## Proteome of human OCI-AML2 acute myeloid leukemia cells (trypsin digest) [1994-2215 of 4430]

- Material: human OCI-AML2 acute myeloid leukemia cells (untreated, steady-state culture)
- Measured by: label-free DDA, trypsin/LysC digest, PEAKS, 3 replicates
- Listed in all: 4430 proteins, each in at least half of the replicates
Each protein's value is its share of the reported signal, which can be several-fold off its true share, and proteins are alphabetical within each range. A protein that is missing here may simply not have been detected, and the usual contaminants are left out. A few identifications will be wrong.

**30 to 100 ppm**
- ANAPC7 (Anaphase-promoting complex subunit 7)
- AP1G2 (AP-1 complex subunit gamma-like 2)
- AP2S1 (AP-2 complex subunit sigma)
- APPL1 (DCC-interacting protein 13-alpha)
- ASCC2 (Activating signal cointegrator 1 complex subunit 2)
- CD2BP2 (CD2 antigen cytoplasmic tail-binding protein 2)
- DCAF13 (DDB1- and CUL4-associated factor 13)
- DHX36 (ATP-dependent DNA/RNA helicase DHX36)
- DIABLO (Diablo IAP-binding mitochondrial protein)
- DNAJC5 (DnaJ homolog subfamily C member 5)
- DOHH (Deoxyhypusine hydroxylase)
- DRG2 (Developmentally-regulated GTP-binding protein 2)
- EHHADH (Peroxisomal bifunctional enzyme)
- ETV6 (Transcription factor ETV6)
- EVI2B (Protein EVI2B)
- FAM114A2 (Protein FAM114A2)
- FARSB (Phenylalanine--tRNA ligase beta subunit)
- GATAD2B (Transcriptional repressor p66-beta)
- GON7 (EKC/KEOPS complex subunit GON7)
- GTF2E1 (General transcription factor IIE subunit 1)
- GYS1 (Glycogen [starch] synthase, muscle)
- HSDL2 (Hydroxysteroid dehydrogenase-like protein 2)
- IFI35 (Interferon-induced 35 kDa protein)
- KPNA4 (Importin subunit alpha-3)
- LARP1 (La-related protein 1)
- LNPEP (Leucyl-cystinyl aminopeptidase)
- LRCH4 (Leucine-rich repeat and calponin homology domain-containing protein 4)
- LRRC40 (Leucine-rich repeat-containing protein 40)
- LRWD1 (Leucine-rich repeat and WD repeat-containing protein 1)
- MCTS1 (Malignant T-cell-amplified sequence 1)
- MLEC (Malectin)
- MPHOSPH6 (M-phase phosphoprotein 6)
- MRPL19 (Large ribosomal subunit protein bL19m)
- MRPL46 (Large ribosomal subunit protein mL46)
- MTMR14 (Phosphatidylinositol-3,5-bisphosphate 3-phosphatase MTMR14)
- NDUFB5 (NADH dehydrogenase [ubiquinone] 1 beta subcomplex subunit 5, mitochondrial)
- NMD3 (60S ribosomal export protein NMD3)
- PAPOLA (Poly(A) polymerase alpha)
- PBDC1 (Protein PBDC1)
- PIK3CG (Phosphatidylinositol 4,5-bisphosphate 3-kinase catalytic subunit gamma isoform)
- PITX1 (Pituitary homeobox 1)
- PLCB2 (1-phosphatidylinositol 4,5-bisphosphate phosphodiesterase beta-2)
- POLR1F (DNA-directed RNA polymerase I subunit RPA43)
- PPIL3 (Peptidyl-prolyl cis-trans isomerase-like 3)
- PPM1A (Protein phosphatase 1A)
- PRAM1 (PML-RARA-regulated adapter molecule 1)
- PRRC2A (Protein PRRC2A)
- PURA (Transcriptional activator protein Pur-alpha)
- PYM1 (Partner of Y14 and mago)
- RAB18 (Ras-related protein Rab-18)
- RAB5B (Ras-related protein Rab-5B)
- RABGGTB (Geranylgeranyl transferase type-2 subunit beta)
- RHOT2 (Mitochondrial Rho GTPase 2)
- RIOX1 (Ribosomal oxygenase 1)
- RPS6KB1 (Ribosomal protein S6 kinase beta-1)
- SCD (Stearoyl-CoA desaturase)
- SELENOF (Selenoprotein F)
- SEPHS2 (Selenide, water dikinase 2)
- SETD3 (Actin-histidine N-methyltransferase)
- SHOC2 (Leucine-rich repeat protein SHOC-2)
- SLFN11 (Schlafen family member 11)
- SPAG7 (Sperm-associated antigen 7)
- SPTLC1 (Serine palmitoyltransferase 1)
- STK24 (Serine/threonine-protein kinase 24)
- STUB1 (E3 ubiquitin-protein ligase CHIP)
- STX12 (Syntaxin-12)
- TLR2 (Toll-like receptor 2)
- TOX4 (TOX high mobility group box family member 4)
- UPF2 (Regulator of nonsense transcripts 2)
- USP9X (Ubiquitin carboxyl-terminal hydrolase 9X)
- WDR11 (WD repeat-containing protein 11)
- WDR46 (WD repeat-containing protein 46)
- ZNF521 (Zinc finger protein 521)

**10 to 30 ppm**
- ABHD14B (Putative protein-lysine deacylase ABHD14B)
- ABRAXAS2 (BRISC complex subunit Abraxas 2)
- ACADS (Short-chain specific acyl-CoA dehydrogenase, mitochondrial)
- ACSF3 (Malonate--CoA ligase ACSF3, mitochondrial)
- AGPAT5 (1-acyl-sn-glycerol-3-phosphate acyltransferase epsilon)
- AKAP17A (A-kinase anchor protein 17A)
- AKAP8L (A-kinase anchor protein 8-like)
- ALCAM (CD166 antigen)
- ALDH6A1 (Methylmalonate-semialdehyde/malonate-semialdehyde dehydrogenase [acylating], mitochondrial)
- AP1G1 (AP-1 complex subunit gamma-1)
- ARHGEF1 (Rho guanine nucleotide exchange factor 1)
- ARIH1 (E3 ubiquitin-protein ligase ARIH1)
- ARMC6 (Armadillo repeat-containing protein 6)
- ASAP1 (Arf-GAP with SH3 domain, ANK repeat and PH domain-containing protein 1)
- ATAD1 (Outer mitochondrial transmembrane helix translocase)
- ATAD2 (ATPase family AAA domain-containing protein 2)
- AUP1 (Lipid droplet-regulating VLDL assembly factor AUP1)
- BRK1 (Protein BRICK1)
- CCDC59 (Thyroid transcription factor 1-associated protein 26)
- CCNT1 (Cyclin-T1)
- CDK2 (Cyclin-dependent kinase 2)
- CDK5RAP3 (CDK5 regulatory subunit-associated protein 3)
- CEBPA (CCAAT/enhancer-binding protein alpha)
- CENPC (Centromere protein C)
- CEP43 (Centrosomal protein 43)
- CHMP7 (Charged multivesicular body protein 7)
- CMSS1 (Protein CMSS1)
- COA7 (Cytochrome c oxidase assembly factor 7)
- COPS5 (COP9 signalosome complex subunit 5)
- COPS7B (COP9 signalosome complex subunit 7b)
- CRNKL1 (Crooked neck-like protein 1)
- CTPS2 (CTP synthase 2)
- CTSS (Cathepsin S)
- DBNL (Drebrin-like protein)
- DBR1 (Lariat debranching enzyme)
- DCTN3 (Dynactin subunit 3)
- DDX39A (ATP-dependent RNA helicase DDX39A)
- DHX38 (Pre-mRNA-splicing factor ATP-dependent RNA helicase PRP16)
- DIS3L2 (DIS3-like exonuclease 2)
- DNAJC10 (DnaJ homolog subfamily C member 10)
- DPH2 (2-(3-amino-3-carboxypropyl)histidine synthase subunit 2)
- DUS3L (tRNA-dihydrouridine(47) synthase [NAD(P)(+)]-like)
- DUSP12 (Dual specificity protein phosphatase 12)
- EBP (3-beta-hydroxysteroid-Delta(8),Delta(7)-isomerase)
- EIF4G3 (Eukaryotic translation initiation factor 4 gamma 3)
- ELP2 (Elongator complex protein 2)
- EMC2 (ER membrane protein complex subunit 2)
- EPS15 (Epidermal growth factor receptor substrate 15)
- EXOSC5 (Exosome complex component RRP46)
- FAF2 (FAS-associated factor 2)
- FBP1 (Fructose-1,6-bisphosphatase 1)
- FHOD1 (FH1/FH2 domain-containing protein 1)
- FKBP2 (Peptidyl-prolyl cis-trans isomerase FKBP2)
- FOXP1 (Forkhead box protein P1)
- FXR1 (RNA-binding protein FXR1)
- GADD45GIP1 (Large ribosomal subunit protein mL64)
- GDI1 (Rab GDP dissociation inhibitor alpha)
- GEMIN4 (Gem-associated protein 4)
- GGH (Gamma-glutamyl hydrolase)
- GMIP (GEM-interacting protein)
- GMPPB (Mannose-1-phosphate guanylyltransferase catalytic subunit beta)
- GOLIM4 (Golgi integral membrane protein 4)
- GSE1 (Genetic suppressor element 1)
- GTF2E2 (Transcription initiation factor IIE subunit beta)
- GTPBP1 (GTP-binding protein 1)
- GUK1 (Guanylate kinase)
- HCK (Tyrosine-protein kinase HCK)
- HEATR6 (HEAT repeat-containing protein 6)
- HM13 (Signal peptide peptidase)
- HNRNPLL (Heterogeneous nuclear ribonucleoprotein L-like)
- IKBIP (Inhibitor of nuclear factor kappa-B kinase-interacting protein)
- KCTD12 (BTB/POZ domain-containing protein KCTD12)
- KDM3B (Lysine-specific demethylase 3B)
- KMT2A (Histone-lysine N-methyltransferase 2A)
- LANCL1 (Glutathione S-transferase LANCL1)
- LUC7L2 (Putative RNA-binding protein Luc7-like 2)
- MMUT (Methylmalonyl-CoA mutase, mitochondrial)
- MORF4L1 (Mortality factor 4-like protein 1)
- MRPL39 (Large ribosomal subunit protein mL39)
- MRRF (Ribosome-recycling factor, mitochondrial)
- MTMR6 (Phosphatidylinositol-3,5-bisphosphate 3-phosphatase MTMR6)
- NCEH1 (Neutral cholesterol ester hydrolase 1)
- NDUFA6 (NADH dehydrogenase [ubiquinone] 1 alpha subcomplex subunit 6)
- NDUFB6 (NADH dehydrogenase [ubiquinone] 1 beta subcomplex subunit 6)
- NDUFS5 (NADH dehydrogenase [ubiquinone] iron-sulfur protein 5)
- NKAP (NF-kappa-B-activating protein)
- NUBP2 (Cytosolic Fe-S cluster assembly factor NUBP2)
- NUDCD2 (NudC domain-containing protein 2)
- NUP160 (Nuclear pore complex protein Nup160)
- NXT2 (NTF2-related export protein 2)
- OTUD6B (Deubiquitinase OTUD6B)
- PCF11 (Pre-mRNA cleavage complex 2 protein Pcf11)
- PDE12 (2',5'-phosphodiesterase 12)
- PEA15 (Astrocytic phosphoprotein PEA-15)
- PHAX (Phosphorylated adapter RNA export protein)
- PIGS (GPI-anchor transamidase component PIGS)
- PIGT (GPI-anchor transamidase component PIGT)
- PIK3C3 (Phosphatidylinositol 3-kinase catalytic subunit type 3)
- PIKFYVE (1-phosphatidylinositol 3-phosphate 5-kinase)
- PLA2G4A (Cytosolic phospholipase A2)
- PNKP (Bifunctional polynucleotide phosphatase/kinase)
- PNO1 (RNA-binding protein PNO1)
- POLD3 (DNA polymerase delta subunit 3)
- POLR3A (DNA-directed RNA polymerase III subunit RPC1)
- PPP4C (Serine/threonine-protein phosphatase 4 catalytic subunit)
- PPWD1 (Peptidylprolyl isomerase domain and WD repeat-containing protein 1)
- PRIM1 (DNA primase small subunit)
- PRMT5 (Protein arginine N-methyltransferase 5)
- PRP4K (Serine/threonine-protein kinase PRP4 homolog)
- PSD4 (PH and SEC7 domain-containing protein 4)
- PSMD10 (26S proteasome non-ATPase regulatory subunit 10)
- PTER (N-acetyltaurine hydrolase)
- QRSL1 (Glutamyl-tRNA(Gln) amidotransferase subunit A, mitochondrial)
- RAP1A (Ras-related protein Rap-1A)
- RBX1 (E3 ubiquitin-protein ligase RBX1)
- RCL1 (RNA 3'-terminal phosphate cyclase-like protein)
- RELA (Transcription factor p65)
- REPS1 (RalBP1-associated Eps domain-containing protein 1)
- RFLNB (Refilin-B)
- RING1 (E3 ubiquitin-protein ligase RING1)
- RNF185 (E3 ubiquitin-protein ligase RNF185)
- RNF2 (E3 ubiquitin-protein ligase RING2)
- RNF20 (E3 ubiquitin-protein ligase BRE1A)
- ROCK2 (Rho-associated protein kinase 2)
- RPF1 (Ribosome production factor 1)
- RPS6KA3 (Ribosomal protein S6 kinase alpha-3)
- RSRC1 (Serine/Arginine-related protein 53)
- RSRC2 (Arginine/serine-rich coiled-coil protein 2)
- SAP18 (Histone deacetylase complex subunit SAP18)
- SELPLG (P-selectin glycoprotein ligand 1)
- SIRPB1 (Signal-regulatory protein beta-1 isoform 3)
- SMC5 (Structural maintenance of chromosomes protein 5)
- SNX17 (Sorting nexin-17)
- STAG2 (Cohesin subunit SA-2)
- SUPV3L1 (ATP-dependent RNA helicase SUPV3L1, mitochondrial)
- SZRD1 (SUZ RNA-binding domain-containing)
- TAB1 (TGF-beta-activated kinase 1 and MAP3K7-binding protein 1)
- TFIP11 (Tuftelin-interacting protein 11)
- THOC5 (THO complex subunit 5)
- TIMM8B (Mitochondrial import inner membrane translocase subunit Tim8 B)
- TRAPPC3 (Trafficking protein particle complex subunit 3)
- TSN (Translin)
- UNC5C (Netrin receptor UNC5C)
- URB2 (Unhealthy ribosome biogenesis protein 2 homolog)
- VPS18 (Vacuolar protein sorting-associated protein 18 homolog)
- VPS36 (Vacuolar protein-sorting-associated protein 36)
- WASF2 (Actin-binding protein WASF2)
- WDHD1 (WD repeat and HMG-box DNA-binding protein 1)
- XRN1 (5'-3' exoribonuclease 1)